**B2ZDY6, Chaperonin-containing T-complex polypeptide alpha subunit, Oryctolagus cuniculus**

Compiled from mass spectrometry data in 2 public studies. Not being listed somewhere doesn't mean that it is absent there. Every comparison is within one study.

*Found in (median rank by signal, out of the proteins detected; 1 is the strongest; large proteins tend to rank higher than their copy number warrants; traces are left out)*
• seminal plasma	no. 81 of 460 (1 study)

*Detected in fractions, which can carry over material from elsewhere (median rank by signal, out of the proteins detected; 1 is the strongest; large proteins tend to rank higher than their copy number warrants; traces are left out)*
• brain, extracellular vesicles	no. 44 of 1600 (1 study)
• sperm, membranes	no. 45 of 680 (1 study)